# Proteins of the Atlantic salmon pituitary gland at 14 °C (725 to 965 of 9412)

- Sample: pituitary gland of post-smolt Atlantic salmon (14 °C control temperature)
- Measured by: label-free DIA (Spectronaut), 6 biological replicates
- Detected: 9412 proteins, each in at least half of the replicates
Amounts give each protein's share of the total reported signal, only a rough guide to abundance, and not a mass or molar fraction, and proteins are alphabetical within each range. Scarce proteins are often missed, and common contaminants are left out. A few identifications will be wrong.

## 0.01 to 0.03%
- 1433F 14-3-3 protein eta [B5X330]
- abhd11 Alpha/beta hydrolase domain-containing protein 11 [A0A1S3L3H5]
- AN32E Acidic leucine-rich nuclear phosphoprotein 32 family member [C0HAU4]
- ANX2A Annexin [B5X865]
- aqr Intron-binding protein aquarius [A0A1S3RB02]
- ARMET ARMET [B5XGI6]
- ATP5J ATP synthase-coupling factor 6, mitochondrial [B5X4S6]
- atp5l ATP synthase subunit [M4UZU2]
- ATPA ATP synthase subunit alpha [B5X195]
- BCCIP Protein BCCIP homolog [B5X3M0]
- BDH2 3-hydroxybutyrate dehydrogenase type 2 [B5X8E1]
- capza2 F-actin-capping protein subunit alpha [B5DG56]
- cars cysteine--tRNA ligase [A0A1S3PXF3]
- cata Catalase [A0A1S3KLQ6]
- CATD Cathepsin D [B5X234]
- CATK Cathepsin K [B5X425]
- CATL1 Cathepsin L1 [B9EP08]
- CNPY1 Canopy-1 [B5XFE5]
- cp Ceruloplasmin [A0A1S3KL83]
- CPNS1 Calpain small subunit 1 [B5X6W1]
- CPSF5 Cleavage and polyadenylation specificity factor subunit 5 [B5XB14]
- CRHBP Corticotropin-releasing factor-binding protein [C0HB23]
- cssa12h12orf10 UPF0160 protein MYG1, mitochondrial [A0A1S3LFA2]
- ctbp1 C-terminal-binding protein 1 isoform X1 [A0A1S3SUX1]
- ctsd Cathepsin D [B5DFV6]
- CYC Cytochrome c [B9EMJ0]
- CYTB Cystatin-B [B5X6W2]
- ddah1 dimethylargininase [A0A1S3KJT2]
- decr1 2,4-dienoyl-CoA reductase, mitochondrial [A0A1S3RWK6]
- DHSO Sorbitol dehydrogenase [B5XFZ2]
- dj-1 protein deglycase [Q8QHK5]
- DNJA2 DnaJ homolog subfamily A member 2 [C0HBK7]
- eif3a Eukaryotic translation initiation factor 3 subunit A [A0A1S3RRZ4]
- EIF3G Eukaryotic translation initiation factor 3 subunit G [B5X9A4]
- EIF3K Eukaryotic translation initiation factor 3 subunit K [B5X5X0]
- ezr Ezrin [A0A1S3M923]
- FKB11 peptidylprolyl isomerase [B5XGT4]
- flt2 Flotillin [A0A1S3RL43]
- G6PI Glucose-6-phosphate isomerase [C0H9M4]
- glrx Glutaredoxin-1 isoform X1 [B5X3J5]
- glrx3 Glutaredoxin-3 [A0A1S3T578]
- gnmt Glycine N-methyltransferase [A0A1S3KSQ5]
- H1B Heterochromatin protein 1-binding protein 3-like [B5X1W1]
- hnrh1 Heterogeneous nuclear ribonucleoprotein H isoform X1 [A0A1S3RPW8]
- IF5A1 Eukaryotic translation initiation factor 5A [B9EMV4]
- ILEU Leukocyte elastase inhibitor [B5X4J0]
- INPP Inositol polyphosphate 1-phosphatase [C0H8H4]
- IREB1 Cytoplasmic aconitate hydratase [B5X348]
- isoc1 Isochorismatase domain-containing protein 1 [B5X0W9]
- ITB1 Integrin beta [C0H912]
- K6PP ATP-dependent 6-phosphofructokinase [C0HAA0]
- LOC100136579 Apolipoprotein B-100 isoform X2 [A0A1S3M8I4]
- LOC100194665 26S proteasome non-ATPase regulatory subunit 7 like 1 [B5DH24]
- LOC100194679 26S proteasome non-ATPase regulatory subunit 4 [A0A1S3MR79]
- LOC100195817 dTMP kinase [A0A1S3QF21]
- LOC100380643 Filamin-A isoform X1 [A0A1S3LGS3]
- LOC100380661 Synaptophysin [A0A1S3LLA1]
- LOC100380696 Fibronectin [A0A1S3MX85]
- LOC100380784 Basement membrane-specific heparan sulfate proteoglycan core protein isoform X1 [A0A1S3MGE8]
- LOC100380857 Protein-arginine deiminase [A0A1S3LDE2]
- LOC106560432 Protein mago nashi homolog [A0A1S3KKE1]
- LOC106560437 alcohol dehydrogenase (NADP(+)) [A0A1S3KKF6]
- LOC106560820 Membrane-bound transcription factor site-1 protease-like isoform X1 [A0A1S3KLZ0]
- LOC106561671 Phosphate carrier protein, mitochondrial [A0A1S3KRV5]
- LOC106562047 Heterogeneous nuclear ribonucleoprotein K [A0A1S3KTN5]
- LOC106562063 Adenine phosphoribosyltransferase [A0A1S3KTP9]
- LOC106562593 Aldehyde dehydrogenase family 1 member A3-like [A0A1S3KWH2]
- LOC106562701 Acidic leucine-rich nuclear phosphoprotein 32 family member [A0A1S3KX16]
- LOC106562750 Cystathionine beta-synthase [A0A1S3KY67]
- LOC106562996 Small ubiquitin-related modifier [A0A1S3P0S5]
- LOC106563129 Syntaxin-binding protein 1-like isoform X1 [A0A1S3KYV8]
- LOC106563153 Calcium-transporting ATPase [A0A1S3KYV1]
- LOC106563325 Intracellular hyaluronan-binding protein 4-like isoform X1 [A0A1S3L015]
- LOC106563948 Mothers against decapentaplegic homolog [A0A1S3L3L5]
- LOC106564860 Heterogeneous nuclear ribonucleoprotein Q isoform X1 [A0A1S3L7Q4]
- LOC106565109 ADP-ribosylation factor-like protein 8A [A0A1S3L8N5]
- LOC106565114 Transmembrane protein 263-like [A0A1S3LA21]
- LOC106565230 Eukaryotic translation initiation factor 4B-like isoform X1 [A0A1S3L9S3]
- LOC106565459 Heterogeneous nuclear ribonucleoprotein A1-like isoform X1 [A0A1S3LB03]
- LOC106566189 Keratin, type II cytoskeletal 8-like isoform X1 [A0A1S3LF01]
- LOC106566211 Mesencephalic astrocyte-derived neurotrophic factor-like [A0A1S3LFF7]
- LOC106566707 Poly(RC)-binding protein 2-like isoform X1 [A0A1S3LIZ2]
- LOC106567067 Chromobox protein homolog 5-like [A0A1S3LKA5]
- LOC106567106 Rab GDP dissociation inhibitor [A0A1S3LKQ2]
- LOC106567421 Heterogeneous nuclear ribonucleoprotein H-like isoform X1 [A0A1S3LMB4]
- LOC106567831 Transgelin [B5X7F2]
- LOC106567879 Guanine nucleotide-binding protein G(I)/G(S)/G(T) subunit beta-2-like [A0A1S3LQE9]
- LOC106567991 Flotillin [A0A1S3LRH4]
- LOC106568192 Serine/arginine-rich splicing factor 9-like [A0A1S3LS69]
- LOC106568273 Voltage-dependent anion-selective channel protein 2-like isoform X1 [A0A1S3LSJ8]
- LOC106568505 Tubulin alpha chain [A0A1S3LU53]
- LOC106568752 ATP-dependent RNA helicase [A0A1S3LW88]
- LOC106568816 Septin [A0A1S3LVJ6]
- LOC106568867 Protein phosphatase 1 regulatory subunit 7 [A0A1S3LVT2]
- LOC106569325 Ubiquitin carboxyl-terminal hydrolase [A0A1S3LYQ1]
- LOC106570151 Zona pellucida sperm-binding protein 4-like [A0A1S3M417]
- LOC106570531 Transformer-2 protein homolog alpha-like [A0A1S3M5V0]
- LOC106570608 Small nuclear ribonucleoprotein Sm D1 [A0A1S3M660]
- LOC106571136 Cerebellin-2-like [A0A1S3M7W8]
- LOC106571213 Melanoma inhibitory activity protein 3-like isoform X1 [A0A1S3M8D5]
- LOC106571352 Protein LEG1 homolog [A0A1S3M9N9]
- LOC106571940 Prostaglandin E synthase 3-like isoform X1 [A0A1S3MD82]
- LOC106572544 C4b-binding protein alpha chain-like isoform X1 [A0A1S3MGQ9]
- LOC106572562 45 kDa calcium-binding protein [A0A1S3MGW8]
- LOC106572983 V-type proton ATPase subunit S1-like isoform X1 [A0A1S3MIY7]
- LOC106574647 Tetraspanin [A0A1S3MSP3]
- LOC106575368 Transformer-2 protein homolog beta-like [A0A1S3MVT8]
- LOC106575376 UDP-glucose:glycoprotein glucosyltransferase 1-like isoform X1 [A0A1S3MVV2]
- LOC106575630 Arp2/3 complex 34 kDa subunit [A0A1S3MX88]
- LOC106576317 Synaptotagmin [A0A1S3N085]
- LOC106576428 Guanine nucleotide-binding protein G(I) subunit alpha-1-like [A0A1S3N0S4]
- LOC106576896 Eukaryotic translation initiation factor 3 subunit L [A0A1S3N3K4]
- LOC106577222 Ankyrin-3-like [A0A1S3N592]
- LOC106577393 Protein transport protein Sec31A-like isoform X1 [A0A1S3N700]
- LOC106577599 Rap1 GTPase-GDP dissociation stimulator 1-like isoform X1 [A0A1S3N7J3]
- LOC106578150 Acidic leucine-rich nuclear phosphoprotein 32 family member [A0A1S3QKC6]
- LOC106578231 High mobility group protein B2-like [A0A1S3NB72]
- LOC106578644 Ubiquitin-like modifier-activating enzyme 5 [A0A1S3NDF1]
- LOC106579140 V-type proton ATPase subunit C [A0A1S3NFI6]
- LOC106580446 Aminopeptidase W07G4.4 [A0A1S3NP26]
- LOC106580853 Serine/arginine-rich splicing factor 7-like isoform X1 [A0A1S3NRH9]
- LOC106581211 Flotillin [A0A1S3NTL2]
- LOC106581595 Haptoglobin-like [A0A1S3R0A6]
- LOC106582249 Plastin-2 [A0A1S3NZ03]
- LOC106582765 GDH/6PGL endoplasmic bifunctional protein-like [A0A1S3P282]
- LOC106583101 Succinate dehydrogenase [ubiquinone] iron-sulfur subunit, mitochondrial [A0A1S3P469]
- LOC106583177 Exportin-2 [A0A1S3P4R0]
- LOC106583348 Citrate synthase [A0A1S3P5N2]
- LOC106584354 non-specific serine/threonine protein kinase [A0A1S3PBN2]
- LOC106584529 Voltage-dependent calcium channel subunit alpha-2/delta-4-like [A0A1S3PD67]
- LOC106584976 RNA-binding protein EWS-like isoform X1 [A0A1S3PFF9]
- LOC106584979 V-type proton ATPase subunit a [A0A1S3PEX4]
- LOC106585265 S-adenosylmethionine synthase [A0A1S3PGN8]
- LOC106585483 Translational activator GCN1-like [A0A1S3PHX0]
- LOC106585556 Dihydropyrimidinase-related protein 2-like [A0A1S3PID8]
- LOC106585996 threonine--tRNA ligase [A0A1S3PLM1]
- LOC106586225 Cytoplasmic dynein 1 intermediate chain 2-like isoform X1 [A0A1S3PN65]
- LOC106586693 Tetraspanin [A0A1S3PPW9]
- LOC106586911 Receptor-type tyrosine-protein phosphatase-like N [A0A1S3PR20]
- LOC106587580 Alpha-ketoglutarate-dependent dioxygenase FTO-like [A0A1S3PWK3]
- LOC106587741 U2 small nuclear ribonucleoprotein A'-like [O73931]
- LOC106588338 Proteasome subunit beta [A0A1S3PYJ0]
- LOC106588465 Adenylate kinase 2, mitochondrial [A0A1S3PZ66]
- LOC106588790 Cytosolic purine 5'-nucleotidase-like isoform X1 [A0A1S3Q150]
- LOC106589748 Gamma-adducin-like [A0A1S3Q6G0]
- LOC106589841 ADP-ribosylation factor-like protein 3 [A0A1S3Q6Z1]
- LOC106590208 Carbonic anhydrase [A0A1S3Q8Z2]
- LOC106590292 Leukocyte elastase inhibitor-like [A0A1S3Q9J0]
- LOC106592324 Annexin [A0A1S3QGN2]
- LOC106592593 Dynamin-2-like [A0A1S3QHY9]
- LOC106594924 ubiquitinyl hydrolase 1 [A0A1S3QNZ4]
- LOC106596732 Band 4.1-like protein 3 [A0A1S3QVM0]
- LOC106597314 C-type lectin lectoxin-Thr1-like [A0A1S3QVR5]
- LOC106597416 Heat shock 70 kDa protein 4L-like [A0A1S3QVI0]
- LOC106600594 Muscleblind-like protein 1 isoform X1 [A0A1S3R5A2]
- LOC106600842 Chromobox protein homolog 1-like [A0A1S3R6N2]
- LOC106600990 116 kDa U5 small nuclear ribonucleoprotein component [A0A1S3R8X3]
- LOC106600993 Synaptic vesicle membrane protein VAT-1 homolog [A0A1S3R7F8]
- LOC106601349 Interleukin enhancer-binding factor 3 homolog isoform X1 [A0A1S3RB64]
- LOC106601422 THO complex subunit 4-like isoform X1 [A0A1S3RBI7]
- LOC106601552 Branched-chain-amino-acid aminotransferase [A0A1S3RAD6]
- LOC106601562 Eukaryotic translation initiation factor 3 subunit D [A0A1S3RAF8]
- LOC106601579 Serine/threonine-protein phosphatase [A0A1S3RAH8]
- LOC106601877 Elongation factor Tu [A0A1S3RDE3]
- LOC106603043 ADP/ATP translocase [A0A1S3RHD4]
- LOC106603049 Matrin-3-like [A0A1S3RH92]
- LOC106603088 Heterogeneous nuclear ribonucleoprotein U-like protein 1 isoform X1 [A0A1S3RHG7]
- LOC106603708 DNA-(apurinic or apyrimidinic site) lyase [B5DGY5]
- LOC106604152 Annexin [A0A1S3RNZ2]
- LOC106604595 Nucleophosmin [A0A1S3RRH9]
- LOC106605920 Complement C4-like [A0A1S3RYT8]
- LOC106606244 Ubiquitin carboxyl-terminal hydrolase [A0A1S3S0U6]
- LOC106606436 Pyrroline-5-carboxylate reductase [A0A1S3S0Z2]
- LOC106607311 Cytolysin RTX-A-like [A0A1S3S5L1]
- LOC106607509 Importin subunit beta-1 isoform X1 [A0A1S3S6N3]
- LOC106607556 Prolyl endopeptidase [A0A1S3S6V5]
- LOC106607754 Protein LEG1 homolog [A0A1S3S853]
- LOC106608059 Spectrin beta chain [A0A1S3SA45]
- LOC106608361 ATP-dependent RNA helicase [A0A1S3SBM4]
- LOC106608771 Cornifelin homolog B-like [A0A1S3SDF1]
- LOC106608922 Collagen alpha-5(IV) chain-like isoform X1 [A0A1S3SE43]
- LOC106608973 FACT complex subunit [A0A1S3SEI1]
- LOC106610366 S-methyl-5'-thioadenosine phosphorylase [B5X2Q5]
- LOC106610576 Thioredoxin [A0A1S3SM64]
- LOC106611092 Fumarate hydratase, mitochondrial [A0A1S3SQ25]
- LOC106611412 Bifunctional epoxide hydrolase 2-like isoform X1 [A0A1S3SRV4]
- LOC106611699 Glyoxylate reductase/hydroxypyruvate reductase-like [A0A1S3STI9]
- LOC106611724 RNA-binding motif protein, X chromosome-like isoform X1 [A0A1S3STN2]
- LOC106612829 phosphoserine phosphatase [A0A1S3SZQ9]
- LOC106613081 RNA-binding protein Musashi homolog 2-like isoform X1 [A0A1S3T1J2]
- LOC106613566 Nardilysin-like [A0A1S3T4C5]
- LOC106613599 Thimet oligopeptidase-like [A0A1S3T4H4]
- lrpap1 Alpha-2-macroglobulin receptor-associated protein isoform X1 [A0A1S3QLK8]
- mapk1 Mitogen-activated protein kinase [A0A1S3M6Y0]
- mat2b Methionine adenosyltransferase 2 subunit beta [A0A1S3RMY7]
- me2 Malic enzyme [A0A1S3PJX7]
- MIF Macrophage migration inhibitory factor [B5XGC7]
- mthfd1 C-1-tetrahydrofolate synthase, cytoplasmic [A0A1S3NV40]
- MYL6 Myosin light polypeptide 6 [B5XGW1]
- NDUBA NADH dehydrogenase [ubiquinone] 1 beta subcomplex subunit 10 [B5XGH5]
- necp1 Adaptin ear-binding coat-associated protein 1 isoform X1 [A0A1S3MVP5]
- nudt9 ADP-ribose pyrophosphatase, mitochondrial isoform X1 [A0A1S3R6L1]
- PA2G4 Proliferation-associated protein 2G4 [B5X193]
- pax7 Paired box protein 7 [Q683Z5]
- ppa1 inorganic diphosphatase [A0A1S3N6B2]
- PPM1G Phosphatase 1G [B5X3X4]
- PRDX1 Peroxiredoxin-1 [B5X7X7]
- PRDX3 Thioredoxin-dependent peroxide reductase, mitochondrial [B5XFI4]
- PSB1A Proteasome subunit beta [B5X8C2]
- PSB5 Proteasome subunit beta [B9EL66]
- PSD3 26S proteasome non-ATPase regulatory subunit 3 [C0H9R1]
- PSME2 Proteasome activator complex subunit 2 [B5X6E1]
- PSPC1 Paraspeckle component 1 [B5X4R3]
- RCC1 Regulator of chromosome condensation [C0HAF1]
- rcn3 Reticulocalbin-3 isoform X1 [A0A1S3R7F7]
- RHOC Rho-related GTP-binding protein RhoC [B5X229]
- RL28 60S ribosomal protein L28 [C0H8L4]
- RSMB Small nuclear ribonucleoprotein-associated protein [B5XAK0]
- rtcb RNA-splicing ligase RtcB homolog [A0A1S3QL88]
- RUXG Small nuclear ribonucleoprotein G [B5XB66]
- salarin Cystein proteinase inhibitor protein salarin [Q70SU8]
- SAR1A GTP-binding protein SAR1a [B5X110]
- sec23a Protein transport protein SEC23 [A0A1S3RE31]
- sec23b Protein transport protein SEC23 [A0A1S3Q1N8]
- sf3b3 Splicing factor 3B subunit 3 [A0A1S3KM32]
- sh3bgrl SH3 domain-binding glutamic acid-rich-like protein [A0A1S3SWW8]
- SMD2 Small nuclear ribonucleoprotein Sm D2 [B5XGC3]
- sp1 Transcription factor Sp1 isoform X1 [A0A1S3LG65]
- SPRE Sepiapterin reductase [B5X3E6]
- SSRD Translocon-associated protein subunit delta [B5XBL0]
- SURF4 Surfeit locus protein 4 [B5X2A8]
- syp Synaptophysin isoform X1 [A0A1S3MIH6]
- SYRC Arginine--tRNA ligase, cytoplasmic [B5X4E3]
- THIC Acetyl-CoA acetyltransferase, cytosolic [B5X1M6]
- tollip Toll-interacting protein [B5X370]
- tpd52 Tumor protein D52 isoform X1 [A0A1S3Q143]
- TXD17 Thioredoxin domain-containing protein 17 [B5XEH4]
- UCRI Cytochrome b-c1 complex subunit Rieske, mitochondrial [B5XAY2]
- uso1 General vesicular transport factor p115 [A0A1S3RE23]
- VATH V-type proton ATPase subunit H [B5X1Y1]
- vil1 Villin-1 [A0A1S3NWI6]